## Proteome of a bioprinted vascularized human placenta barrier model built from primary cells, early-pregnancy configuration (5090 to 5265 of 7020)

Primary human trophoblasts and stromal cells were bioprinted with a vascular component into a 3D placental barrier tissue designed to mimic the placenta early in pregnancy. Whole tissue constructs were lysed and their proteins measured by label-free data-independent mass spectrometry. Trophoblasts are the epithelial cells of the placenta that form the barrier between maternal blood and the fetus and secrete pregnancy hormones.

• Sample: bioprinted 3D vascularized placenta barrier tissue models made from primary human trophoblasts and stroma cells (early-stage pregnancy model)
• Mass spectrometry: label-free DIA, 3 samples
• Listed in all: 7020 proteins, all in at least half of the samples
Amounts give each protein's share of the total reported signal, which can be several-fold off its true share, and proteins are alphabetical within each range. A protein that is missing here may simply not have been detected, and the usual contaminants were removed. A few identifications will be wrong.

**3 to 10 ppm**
AATF (Protein AATF); ADA (Adenosine deaminase); ADGRG1 (Adhesion G-protein coupled receptor G1); ADGRG6 (Adhesion G-protein coupled receptor G6); AFTPH (Aftiphilin); AKAP11 (A-kinase anchor protein 11); ANKRD13D (Ankyrin repeat domain-containing protein 13D); ANP32D (Acidic leucine-rich nuclear phosphoprotein 32 family member D); ANXA2P2 (Putative annexin A2-like protein); APH1A (Gamma-secretase subunit APH-1A); ARG2 (Arginase-2, mitochondrial); ASAP3 (Arf-GAP with SH3 domain, ANK repeat and PH domain-containing protein 3); ATP6V1G1 (V-type proton ATPase subunit G 1); BANF1 (Barrier-to-autointegration factor); BIN3 (Bridging integrator 3); BIRC2 (Baculoviral IAP repeat-containing protein 2); BNIP3L (BCL2/adenovirus E1B 19 kDa protein-interacting protein 3-like); BRI3BP (BRI3-binding protein); BUB1 (Mitotic checkpoint serine/threonine-protein kinase BUB1); C1QTNF6 (Complement C1q tumor necrosis factor-related protein 6); C2CD2 (C2 domain-containing protein 2); C2CD5 (C2 domain-containing protein 5); CAPN5 (Calpain-5); CDH11 (Cadherin-11); CDK4 (Cyclin-dependent kinase 4); CHCHD2 (Coiled-coil-helix-coiled-coil-helix domain-containing protein 2); CHMP5 (Charged multivesicular body protein 5).
CHURC1 (Protein Churchill); CLDN4 (Claudin-4); CNOT2 (CCR4-NOT transcription complex subunit 2); COA3 (Cytochrome c oxidase assembly factor 3 homolog, mitochondrial); COMMD7 (COMM domain-containing protein 7); COPZ2 (Coatomer subunit zeta-2); CORO1A (Coronin-1A); CORO2A (Coronin-2A); CYTH2 (Cytohesin-2); DCAF5 (DDB1- and CUL4-associated factor 5); DCHS1 (Protocadherin-16); DGUOK (Deoxyguanosine kinase, mitochondrial); DHX37 (Probable ATP-dependent RNA helicase DHX37); DLL4 (Delta-like protein 4); DMD (Dystrophin); DNAJC25 (DnaJ homolog subfamily C member 25); DPF2 (Zinc finger protein ubi-d4); EMILIN1 (EMILIN-1); EMP3 (Epithelial membrane protein 3); ENO3 (Beta-enolase); EPB41 (Protein 4.1); EVI5L (EVI5-like protein); FAM98C (Protein FAM98C); FOXRED1 (FAD-dependent oxidoreductase domain-containing protein 1); FTL (Ferritin light chain); FTSJ1 (tRNA (cytidine(32)/guanosine(34)-2'-O)-methyltransferase); GALC (Galactocerebrosidase).
GAR1 (H/ACA ribonucleoprotein complex subunit 1); GDF15 (Growth/differentiation factor 15); GGA3 (ADP-ribosylation factor-binding protein GGA3); GGT5 (Glutathione hydrolase 5 proenzyme); GLMP (Glycosylated lysosomal membrane protein); GOLGA1 (Golgin subfamily A member 1); GPC6 (Glypican-6); GTF3C2 (General transcription factor 3C polypeptide 2); HELZ2 (3'-5' exoribonuclease HELZ2); HLCS (Biotin--protein ligase); IBTK (Inhibitor of Bruton tyrosine kinase); IFT70A (Intraflagellar transport protein 70A); IGF2 (Insulin-like growth factor 2); IL10RB (Interleukin-10 receptor subunit beta); IMP4 (U3 small nucleolar ribonucleoprotein protein IMP4); IMPA2 (Inositol monophosphatase 2); INTS11 (Integrator complex subunit 11); IRS1 (Insulin receptor substrate 1); KEAP1 (Kelch-like ECH-associated protein 1); KIF27 (Kinesin-like protein KIF27); KLHDC4 (Kelch domain-containing protein 4); KNL1 (Outer kinetochore KNL1 complex subunit KNL1); LDAF1 (Lipid droplet assembly factor 1); LOXL1 (Lysyl oxidase homolog 1); LPIN1 (Phosphatidate phosphatase LPIN1); LRRIQ1 (Leucine-rich repeat- and IQ domain-containing protein 1); LSM7 (U6 snRNA-associated Sm-like protein LSm7).
MAP1LC3B2 (Microtubule-associated protein 1 light chain 3 beta 2); METTL9 (Protein-L-histidine N-pros-methyltransferase); MLYCD (Malonyl-CoA decarboxylase, mitochondrial); MORF4L2 (Mortality factor 4-like protein 2); MRPL10 (Large ribosomal subunit protein uL10m); MRPL21 (Large ribosomal subunit protein bL21m); MRPL3 (Large ribosomal subunit protein uL3m); MRPL41 (Large ribosomal subunit protein mL41); MRPS14 (Small ribosomal subunit protein uS14m); MRPS7 (Small ribosomal subunit protein uS7m); MTG1 (Mitochondrial ribosome-associated GTPase 1); MTRR (Methionine synthase reductase); MTUS1 (Microtubule-associated tumor suppressor 1); MYEF2 (Myelin expression factor 2); NDUFB7 (NADH dehydrogenase [ubiquinone] 1 beta subcomplex subunit 7); NEK6 (Serine/threonine-protein kinase Nek6); NOL9 (Polynucleotide 5'-hydroxyl-kinase NOL9); NR2C2 (Nuclear receptor subfamily 2 group C member 2); NSUN4 (5-cytosine rRNA methyltransferase NSUN4); NTPCR (Cancer-related nucleoside-triphosphatase); NUDT14 (Uridine diphosphate glucose pyrophosphatase NUDT14); OGN (Mimecan); ORC4 (Origin recognition complex subunit 4); P4HTM (Transmembrane prolyl 4-hydroxylase); PAK1 (Serine/threonine-protein kinase PAK 1); PARP12 (Protein mono-ADP-ribosyltransferase PARP12); PHAF1 (Phagosome assembly factor 1).
PHAX (Phosphorylated adapter RNA export protein); PHC2 (Polyhomeotic-like protein 2); PHKA1 (Phosphorylase b kinase regulatory subunit alpha, skeletal muscle isoform); PIP5K1C (Phosphatidylinositol 4-phosphate 5-kinase type-1 gamma); PNISR (Arginine/serine-rich protein PNISR); PNPO (Pyridoxine-5'-phosphate oxidase); POLG (DNA polymerase subunit gamma-1); PRNP (Major prion protein); PROM2 (Prominin-2); PRUNE1 (Exopolyphosphatase PRUNE1); PTGR3 (Prostaglandin reductase 3); PTRHD1 (Putative peptidyl-tRNA hydrolase PTRHD1); PUS3 (tRNA pseudouridine(38/39) synthase); PYM1 (Partner of Y14 and mago); RAP2C (Ras-related protein Rap-2c); RASAL2 (Ras GTPase-activating protein nGAP); RBBP6 (E3 ubiquitin-protein ligase RBBP6); RBM5 (RNA-binding protein 5); RBMX2 (RNA-binding motif protein, X-linked 2); RGN (Regucalcin); RLIG1 (RNA ligase 1); RNASEL (2-5A-dependent ribonuclease); RNF214 (RING finger protein 214); RPS6KB2 (Ribosomal protein S6 kinase beta-2); RSPRY1 (RING finger and SPRY domain-containing protein 1); SAMD4A (Protein Smaug homolog 1); SELENON (Selenoprotein N).
SEMA6B (Semaphorin-6B); SEPHS2 (Selenide, water dikinase 2); SEPSECS (O-phosphoseryl-tRNA(Sec) selenium transferase); SKAP2 (Src kinase-associated phosphoprotein 2); SKP2 (S-phase kinase-associated protein 2); SLC11A2 (Natural resistance-associated macrophage protein 2); SLC25A17 (Peroxisomal membrane protein PMP34); SLC30A5 (Proton-coupled zinc antiporter SLC30A5); SLC67A1 (Solute carrier family 67 member A1); SLU7 (Pre-mRNA-splicing factor SLU7); SMYD3 (Histone-lysine N-methyltransferase SMYD3); SOWAHC (Ankyrin repeat domain-containing protein SOWAHC); STX11 (Syntaxin-11); SUFU (Suppressor of fused homolog); TBC1D20 (TBC1 domain family member 20); TDP2 (Tyrosyl-DNA phosphodiesterase 2); THNSL1 (Threonine synthase-like 1); TMED8 (Protein TMED8); TMEM135 (Transmembrane protein 135); TMEM168 (Transmembrane protein 168); TMEM259 (Membralin); TMEM62 (Transmembrane protein 62); TNIK (TRAF2 and NCK-interacting protein kinase); TOMM20 (Mitochondrial import receptor subunit TOM20 homolog); TRIM24 (Transcription intermediary factor 1-alpha); TRIM38 (E3 ubiquitin-protein ligase TRIM38); TRMU (Mitochondrial tRNA-specific 2-thiouridylase 1).
TSEN34 (tRNA-splicing endonuclease subunit Sen34); TSTD1 (Thiosulfate:glutathione sulfurtransferase); TYK2 (Non-receptor tyrosine-protein kinase TYK2); UBR7 (Putative E3 ubiquitin-protein ligase UBR7); UGT8 (2-hydroxyacylsphingosine 1-beta-galactosyltransferase); UQCC2 (Ubiquinol-cytochrome c reductase complex assembly factor 2); USP3 (Ubiquitin carboxyl-terminal hydrolase 3); USP32 (Ubiquitin carboxyl-terminal hydrolase 32); VEGFA (Vascular endothelial growth factor A, long form); VEZT (Vezatin); VPS13B (Intermembrane lipid transfer protein VPS13B); WDR59 (GATOR2 complex protein WDR59); ZC3H13 (Zinc finger CCCH domain-containing protein 13); ZCCHC3 (Zinc finger CCHC domain-containing protein 3).